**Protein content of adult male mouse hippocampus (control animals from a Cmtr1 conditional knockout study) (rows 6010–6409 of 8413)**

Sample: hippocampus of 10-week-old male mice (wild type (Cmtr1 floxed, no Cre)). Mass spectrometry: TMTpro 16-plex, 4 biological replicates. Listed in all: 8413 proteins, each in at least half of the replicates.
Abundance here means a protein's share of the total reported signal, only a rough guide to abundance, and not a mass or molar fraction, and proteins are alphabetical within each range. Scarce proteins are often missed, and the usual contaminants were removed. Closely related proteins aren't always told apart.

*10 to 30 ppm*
Symbol	Name
0610009B22Rik	RIKEN cDNA 0610009B22 gene
1500009L16Rik	RIKEN cDNA 1500009L16 gene
Aaas	Aladin
Aar2	Protein AAR2 homolog
Abcb9	ABC-type oligopeptide transporter ABCB9
Abtb3	Ankyrin repeat- and BTB/POZ domain-containing protein 3
Accs	1-aminocyclopropane-1-carboxylate synthase-like protein 1
Acvr1	Activin receptor type-1
Acy3	N-acyl-aromatic-L-amino acid amidohydrolase (carboxylate-forming)
Adprs	ADP-ribosylhydrolase ARH3
Afap1l2	Actin filament-associated protein 1-like 2
Ano3	Anoctamin-3
Antxr1	Anthrax toxin receptor 1
Apip	Methylthioribulose-1-phosphate dehydratase
Arhgdib	Rho GDP-dissociation inhibitor 2
Arhgef10	Rho guanine nucleotide exchange factor 10
Arih2	E3 ubiquitin-protein ligase ARIH2
Atf2	Cyclic AMP-dependent transcription factor ATF-2
Atg14	Beclin 1-associated autophagy-related key regulator
Atp11b	Phospholipid-transporting ATPase IF
Atrnl1	Attractin-like protein 1
Atxn1	Ataxin-1
B3gat1	Galactosylgalactosylxylosylprotein 3-beta-glucuronosyltransferase 1
Bbs7	BBSome complex member BBS7
Bcar3	Breast cancer anti-estrogen resistance protein 3 homolog
Bdh2	Dehydrogenase/reductase SDR family member 6
Birc2	Baculoviral IAP repeat-containing protein 2
Bud13	BUD13 homolog
C1qtnf5	Complement C1q tumor necrosis factor-related protein 5
Cacul1	CDK2-associated and cullin domain-containing protein 1
Casp1	Caspase-1
Cbx6	Chromobox protein homolog 6
Ccn3	CCN family member 3
Ccnh	Cyclin-H
Ccnt2	Cyclin-T2
Cdh9	Cadherin-9
Cep135	Centrosomal protein of 135 kDa
Cfap20	Cilia- and flagella-associated protein 20
Cfb	Complement factor B
Chd5	Chromodomain-helicase-DNA-binding protein 5
Chrm4	Muscarinic acetylcholine receptor M4
Chst12	Carbohydrate sulfotransferase 12
Cobl	Protein cordon-bleu
Coq8b	Atypical kinase COQ8B, mitochondrial
Cracr2a	EF-hand calcium-binding domain-containing protein 4B
Crip1	Cysteine-rich protein 1
Ctsl	Procathepsin L
Cuedc1	CUE domain-containing protein 1
Dcp1a	mRNA-decapping enzyme 1A
Dhfr	Dihydrofolate reductase
Dhx38	RNA helicase
Dis3l	DIS3-like exonuclease 1
Dph1	2-(3-amino-3-carboxypropyl)histidine synthase subunit 1
Drap1	Dr1-associated corepressor
Ecd	Protein ecdysoneless homolog
Efnb2	Ephrin-B2
Eif2b4	Translation initiation factor eIF2B subunit delta
Elapor2	Endosome/lysosome-associated apoptosis and autophagy regulator family member 2
Elavl4	ELAV-like protein 4
Elp5	Elongator complex protein 5
Eps8l1	Epidermal growth factor receptor kinase substrate 8-like protein 1
Erbb4	Receptor tyrosine-protein kinase erbB-4
Fam110b	Protein FAM110B
Fam136a	Protein FAM136A
Fam13c	Family with sequence similarity 13, member C
Fam241b	Protein FAM241B
Fan1	Fanconi-associated nuclease 1
Fcer1g	High affinity immunoglobulin epsilon receptor subunit gamma
Fdx2	Ferredoxin-2, mitochondrial
Fgd1	FYVE, RhoGEF and PH domain-containing protein 1
Fkbp10	Peptidyl-prolyl cis-trans isomerase FKBP10
Flrt3	Leucine-rich repeat transmembrane protein FLRT3
Gal3st3	Galactose-3-O-sulfotransferase 3
Galc	Galactocerebrosidase
Galm	Galactose mutarotase
Gamt	Guanidinoacetate N-methyltransferase
Gas2l1	GAS2-like protein 1
Gdpd5	Glycerophosphodiester phosphodiesterase domain-containing protein 5
Gla	Alpha-galactosidase A
Gng10	Guanine nucleotide-binding protein G(I)/G(S)/G(O) subunit gamma-10
Golph3l	Golgi phosphoprotein 3-like
Gpn3	GPN-loop GTPase 3
Gtpbp3	tRNA modification GTPase GTPBP3, mitochondrial
Hcn3	Potassium/sodium hyperpolarization-activated cyclic nucleotide-gated channel 3
Hdac3	Histone deacetylase 3
Heatr3	HEAT repeat-containing protein 3
Hs6st3	Heparan-sulfate 6-O-sulfotransferase 3
Hspa1b	Heat shock 70 kDa protein 1B
Iap	IgE-binding protein
Inpp5d	Phosphatidylinositol 3,4,5-trisphosphate 5-phosphatase 1
Inpp5k	Inositol polyphosphate 5-phosphatase K
Ints11	Cleavage and polyadenylation-specific factor 3-like protein
Ints6	Integrator complex subunit 6
Isca1	Iron-sulfur cluster assembly 1 homolog, mitochondrial
Itga5	Integrin alpha-5
Jag2	Protein jagged-2
Kbtbd2	Kelch repeat and BTB domain-containing protein 2
Kbtbd3	Kelch repeat and BTB domain-containing protein 3
Kbtbd7	Kelch repeat and BTB (POZ) domain-containing 7
Kcnip1	Kv channel-interacting protein 1
Kdm5b	Lysine-specific demethylase 5B
Lama2	Laminin subunit alpha-2
Ldb3	LIM domain-binding protein 3
Lrrk2	Leucine-rich repeat serine/threonine-protein kinase 2
Lyrm9	LYR motif-containing protein 9
Meaf6	Chromatin modification-related protein MEAF6
Mest	Mesoderm-specific transcript protein
Mfsd2a	Sodium-dependent lysophosphatidylcholine symporter 1
Mif4gd	MIF4G domain-containing protein
Mrpl16	Large ribosomal subunit protein uL16m
Mrpl41	Large ribosomal subunit protein mL41
Mrps17	Small ribosomal subunit protein uS17m
mt-Nd2	NADH-ubiquinone oxidoreductase chain 2
Mtmr10	Myotubularin-related protein 10
Myl6b	Myosin light chain 6B
Myo10	Unconventional myosin-X
Naa16	N-alpha-acetyltransferase 16, NatA auxiliary subunit
Nav3	Neuron navigator 3
Ncbp2	Nuclear cap-binding protein subunit 2
Nectin2	Nectin-2
Nedd8	Ubiquitin-like protein NEDD8
Nek1	Nek1 protein
Nelfb	Negative elongation factor B
Nenf	Neudesin
Neurl1	E3 ubiquitin-protein ligase NEURL1
Nphp4	Nephrocystin-4
Nt5dc2	5'-nucleotidase domain-containing 2
Ntaq1	Protein N-terminal glutamine amidohydrolase
Nudt7	Peroxisomal coenzyme A diphosphatase NUDT7
Orai2	Protein orai-2
Otud6b	Deubiquitinase OTUD6B
Pard6a	Partitioning defective 6 homolog alpha
Patl1	Protein PAT1 homolog 1
Pcdh20	Protocadherin-20
Pdcd2	Programmed cell death protein 2
Pex6	Peroxisomal ATPase PEX6
Phc2	Polyhomeotic-like protein 2
Pip4p2	Type 2 phosphatidylinositol 4,5-bisphosphate 4-phosphatase
Pir	Pirin
Plpp4	Phospholipid phosphatase 4
Pmvk	Phosphomevalonate kinase
Polr2c	DNA-directed RNA polymerase II subunit RPB3
Pphln1	Periphilin-1
Ppp1r1a	Protein phosphatase 1 regulatory subunit 1A
Pros1	Vitamin K-dependent protein S
Prr12	Proline-rich protein 12
Pus1	tRNA pseudouridine synthase A
Q8BN57	Protein C3orf33 homolog
Q91WD4	UPF0415 protein C7orf25 homolog
Rab34	Ras-related protein Rab-34
Rac3	Ras-related C3 botulinum toxin substrate 3
Rapgef5	Rap guanine nucleotide exchange factor 5
Rbm42	RNA-binding protein 42
Rcl1	RNA 3'-terminal phosphate cyclase-like protein
Rgs10	Regulator of G-protein signaling 10
Rnf7	RING-box protein 2
Rrs1	Ribosome biogenesis regulatory protein homolog
Sap130	Histone deacetylase complex subunit SAP130
Satb1	DNA-binding protein SATB1
Scaf4	SR-related and CTD-associated factor 4
Scoc	Short coiled-coil protein
Sema6b	Semaphorin-6B
Septin10	Septin-10
Setd1b	Histone-lysine N-methyltransferase SETD1B
Sft2d2	Vesicle transport protein
Sike1	Suppressor of IKBKE 1
Slc27a3	Solute carrier family 27 member 3
Slc45a1	Proton-associated sugar transporter A
Slc6a8	Transporter
Smarcc1	SWI/SNF complex subunit SMARCC1
Spg11	Spatacsin
Stard3	StAR-related lipid transfer protein 3
Stk11ip	Serine/threonine-protein kinase 11-interacting protein
Sts	Steryl-sulfatase
Suz12	Polycomb protein Suz12
Synj2bp	Synaptojanin-2-binding protein
Sytl2	Synaptotagmin-like protein 2
Tada3	Transcriptional adapter 3
Taf5l	TAF5-like RNA polymerase II p300/CBP-associated factor-associated factor 65 kDa subunit 5L
Tbc1d14	TBC1 domain family member 14
Tcaf1	TRPM8 channel-associated factor 1
Tcaim	T cell activation inhibitor, mitochondrial
Tdrd1	Tudor domain-containing protein 1
Tfe3	Transcription factor E3
Timm13	Mitochondrial import inner membrane translocase subunit Tim13
Tm2d1	TM2 domain-containing protein 1
Tm9sf1	Transmembrane 9 superfamily member
Tmco3	Transmembrane and coiled-coil domain-containing protein 3
Tmem114	Transmembrane protein 114
Tmem178a	Transmembrane protein 178A
Tmem9	Proton-transporting V-type ATPase complex assembly regulator TMEM9
Tmlhe	Trimethyllysine dioxygenase, mitochondrial
Tnks	Poly [ADP-ribose] polymerase tankyrase-1
Tns2	Tensin-2
Tor2a	Prosalusin
Trak2	Trafficking protein, kinesin-binding 2
Trim26	Tripartite motif-containing protein 26
Trmt5	tRNA (guanine(37)-N(1))-methyltransferase
Tspyl5	Testis-specific Y-encoded-like protein 5
Ttbk2	Tau-tubulin kinase 2
Ttc21b	Tetratricopeptide repeat protein 21B
Ttc9c	Tetratricopeptide repeat protein 9C
Tusc2	Tumor suppressor candidate 2
Txn2	Thioredoxin, mitochondrial
Tyro3	Tyrosine-protein kinase receptor TYRO3
Usf2	Upstream stimulatory factor 2
Usp6nl	USP6 N-terminal-like protein
Utp6	U3 small nucleolar RNA-associated protein 6 homolog
Vkorc1	Vitamin K epoxide reductase complex subunit 1
Wdr3	WD repeat-containing protein 3
Wls	Protein wntless homolog
Wrap53	Telomerase Cajal body protein 1
Wtap	Female-lethal(2)D homolog
Xkr4	XK-related protein 4
Xxylt1	Xyloside xylosyltransferase 1
Ythdc1	YTH domain-containing protein 1
Zfp651	Zinc finger protein 651
Zmiz2	Zinc finger MIZ domain-containing protein 2

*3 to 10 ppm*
Gene	Protein name
Abcd1	ATP-binding cassette sub-family D member 1
Abcd4	Lysosomal cobalamin transporter ABCD4
Adat2	tRNA-specific adenosine deaminase 2
Ag2	Uncharacterized protein C11orf96 homolog
Agt	Angiotensinogen
Alg10b	Dol-P-Glc:Glc(2)Man(9)GlcNAc(2)-PP-Dol alpha-1,2-glucosyltransferase
Ambra1	Activating molecule in BECN1-regulated autophagy protein 1
Ankrd13c	Ankyrin repeat domain-containing protein 13C
Aox1	Aldehyde oxidase 1
Ar	Androgen receptor
Arhgef10l	Rho guanine nucleotide exchange factor 10-like protein
Arhgef40	Rho guanine nucleotide exchange factor 40
Bak1	Bcl-2 homologous antagonist/killer
Bbox1	Gamma-butyrobetaine dioxygenase
Bcam	Basal cell adhesion molecule
Bcl2l1	Apoptosis regulator Bcl-X
Bicral	BRD4-interacting chromatin-remodeling complex-associated protein-like
Bnip3	BCL2/adenovirus E1B 19 kDa protein-interacting protein 3
Btbd3	BTB/POZ domain-containing protein 3
Ca10	Carbonic anhydrase-related protein 10
Caap1	Caspase activity and apoptosis inhibitor 1
Calcrl	Calcitonin gene-related peptide type 1 receptor
Cand2	Cullin-associated NEDD8-dissociated protein 2
Cav2	Caveolin
Cbln3	Cerebellin-3
Ccdc124	Coiled-coil domain-containing protein 124
Ccdc167	Coiled-coil domain-containing protein 167
Cd14	Monocyte differentiation antigen CD14
Cdr2l	Cerebellar degeneration-related protein 2-like
Chuk	I-kappa-B kinase
Cnn2	Calponin-2
Cntnap5c	Contactin-associated protein like 5-3
Cntrob	Centrobin
Coil	Coilin
Csrp2	Cysteine and glycine-rich protein 2
Cyp2s1	Cytochrome P450 2S1
Dcaf5	DDB1- and CUL4-associated factor 5
Dcn	Decorin
Dennd6a	Protein DENND6A
Dhx16	RNA helicase
Dipk1a	Divergent protein kinase domain 1A
Dnajc24	DnaJ homolog subfamily C member 24
Dnmt3a	DNA (cytosine-5)-methyltransferase 3A
Dpcd	Protein DPCD
Dscam	Cell adhesion molecule DSCAM
Dync2li1	Cytoplasmic dynein 2 light intermediate chain 1
Ece1	Endothelin-converting enzyme 1
Eef2k	Eukaryotic elongation factor 2 kinase
Elf2	ETS-related transcription factor Elf-2
Enpp5	Ectonucleotide pyrophosphatase/phosphodiesterase family member 5
Entpd3	Ectonucleoside triphosphate diphosphohydrolase 3
Entrep2	Protein ENTREP2
Evi2a	Protein EVI2A
Fbxo44	F-box only protein 44
Fggy	FGGY carbohydrate kinase domain-containing protein
Flt1	Vascular endothelial growth factor receptor 1
Fmo5	Flavin-containing monooxygenase 5
Fnip1	Folliculin-interacting protein 1
Foxred1	FAD-dependent oxidoreductase domain-containing protein 1
Frmd5	FERM domain-containing protein 5
Gabrg1	Gamma-aminobutyric acid receptor subunit gamma-1
Galnt7	N-acetylgalactosaminyltransferase 7
Garem2	GRB2-associated and regulator of MAPK protein 2
Ggcx	Vitamin K-dependent gamma-carboxylase
Glrx2	Glutaredoxin-2, mitochondrial
Glyctk	Glycerate kinase
Gm2a	Ganglioside GM2 activator
Gmeb1	Glucocorticoid modulatory element-binding protein 1
Gnl3	Guanine nucleotide-binding protein-like 3
Gosr2	Golgi SNAP receptor complex member 2
Gpkow	G-patch domain and KOW motifs-containing protein
Gpr37	Prosaposin receptor GPR37
Gtf2a1	Transcription initiation factor IIA subunit 1
Gusb	Beta-glucuronidase
Hat1	Histone acetyltransferase type B catalytic subunit
Herc3	Hect domain and RLD 3
Hsf1	Heat shock factor protein 1
Icam1	Intercellular adhesion molecule 1
Icmt	Protein-S-isoprenylcysteine O-methyltransferase
Igsf11	Immunoglobulin superfamily member 11
Il18	Interleukin-18
Impa2	Inositol monophosphatase 2
IntS13	Integrator complex subunit 13
Ints4	Integrator complex subunit 4
Itga3	Integrin alpha-3
Jak2	Tyrosine-protein kinase JAK2
Kank2	KN motif and ankyrin repeat domain-containing protein 2
Kars1	Lysine--tRNA ligase
Kctd6	BTB/POZ domain-containing protein KCTD6
Kdelr1	ER lumen protein-retaining receptor
Khnyn	Protein KHNYN
Kifc3	Kinesin-like protein
Kin	DNA/RNA-binding protein KIN17
Klhl29	Kelch-like protein 29
Kri1	Protein KRI1 homolog
Lig1	DNA ligase
Lrch3	DISP complex protein LRCH3
Mad2l1	Mitotic spindle assembly checkpoint protein MAD2A
Mettl9	Protein-L-histidine N-pros-methyltransferase
Mknk1	MAP kinase-interacting serine/threonine-protein kinase 1
Moxd1	DBH-like monooxygenase protein 1
Mroh1	Maestro heat-like repeat-containing protein family member 1
Mrpl23	Large ribosomal subunit protein uL23m
Mrps16	Small ribosomal subunit protein bS16m
Mul1	Mitochondrial ubiquitin ligase activator of NFKB 1
Naa12	N(alpha)-acetyltransferase 12, NatA catalytic subunit
Nek4	Serine/threonine-protein kinase Nek4
Nfic	Nuclear factor 1 C-type
Noc2l	Nucleolar complex protein 2 homolog
Nol11	Nucleolar protein 11
Npc2	NPC intracellular cholesterol transporter 2
Nradd	Death domain-containing membrane protein NRADD
Nudt4	Diphosphoinositol polyphosphate phosphohydrolase 2
Pam16	Mitochondrial import inner membrane translocase subunit TIM16
Pcdhb22	Protocadherin beta 22
Pcdhgb4	Protocadherin gamma B4
Pdlim3	PDZ and LIM domain protein 3
Pgpep1	Pyroglutamyl-peptidase 1
Phax	Phosphorylated adapter RNA export protein
Phf10	PHD finger protein 10
Pld1	Phospholipase
Plxdc1	Plexin domain-containing protein 1
Ppp1r3g	Protein phosphatase 1 regulatory subunit 3G
Prr7	Proline-rich protein 7
Psmd10	26S proteasome non-ATPase regulatory subunit 10
Ptcd1	Pentatricopeptide repeat-containing protein 1, mitochondrial
Q9CYS6	Uncharacterized protein C2orf72 homolog
Q9D9H8	Mitochondrial protein C2orf69 homolog
Rab29	Ras-related protein Rab
Rab5if	GEL complex subunit OPTI
Rabepk	Rab9 effector protein with kelch motifs
Rbm6	RNA-binding motif protein 6
Rc3h2	RING-type E3 ubiquitin transferase
Rgl3	Ral guanine nucleotide dissociation stimulator-like 3
Rmnd5a	E3 ubiquitin-protein ligase RMND5A
Rnf11	RING finger protein 11
Rnf113a2	Ring finger protein 113A2
Rpusd2	Pseudouridylate synthase RPUSD2
Rsbn1	Lysine-specific demethylase 9
Sanbr	SANT and BTB domain regulator of class switch recombination
Sema4c	Semaphorin-4C
Sema4f	Semaphorin-4F
Sf3a2	Splicing factor 3A subunit 2
Shd	SH2 domain-containing adapter protein D
Slc25a13	Electrogenic aspartate/glutamate antiporter SLC25A13, mitochondrial
Slc2a6	Solute carrier family 2, facilitated glucose transporter member 6
Slc41a3	Solute carrier family 41 member 3
Slco3a1	Solute carrier organic anion transporter family member 3A1
Snrnp27	U4/U6.U5 small nuclear ribonucleoprotein 27 kDa protein
Snx29	Sorting nexin-29
Sorcs1	VPS10 domain-containing receptor SorCS1
Spg21	Maspardin
Stxbp4	Syntaxin-binding protein 4
Syndig1	Synapse differentiation-inducing gene protein 1
Synpo2	Synaptopodin-2
Taf6l	TAF6-like RNA polymerase II p300/CBP-associated factor-associated factor 65 kDa subunit 6L
Tbc1d12	TBC1 domain family member 12
Tbc1d20	TBC1 domain family member 20
Tbc1d23	TBC1 domain family member 23
Tbc1d25	TBC1 domain family member 25
Tbkbp1	TANK-binding kinase 1-binding protein 1
Tdrd6	Tudor domain-containing protein 6
Thada	tRNA (32-2'-O)-methyltransferase regulator THADA
Timm21	Mitochondrial import inner membrane translocase subunit Tim21
Toe1	Target of EGR1 protein 1
Tsc22d2	TSC22 domain family protein 2
Tsc22d3	TSC22 domain family protein 3
Tsc22d4	TSC22 domain family protein 4
Tut1	Speckle targeted PIP5K1A-regulated poly(A) polymerase
Txndc16	Thioredoxin domain-containing protein 16
Uhrf2	E3 ubiquitin-protein ligase UHRF2
Upp1	Uridine phosphorylase 1
Uqcc3	Ubiquinol-cytochrome-c reductase complex assembly factor 3
Vcpkmt	Protein N-lysine methyltransferase METTL21D
Wdfy2	WD repeat and FYVE domain-containing protein 2
Yars2	Tyrosine--tRNA ligase, mitochondrial
Yeats4	YEATS domain-containing protein 4
Zfyve26	Zinc finger FYVE domain-containing protein 26
Zfyve27	Protrudin
Zhx3	Zinc fingers and homeoboxes protein 3
Znf830	Zinc finger protein 830
Zscan26	Zinc finger and SCAN domain-containing protein 26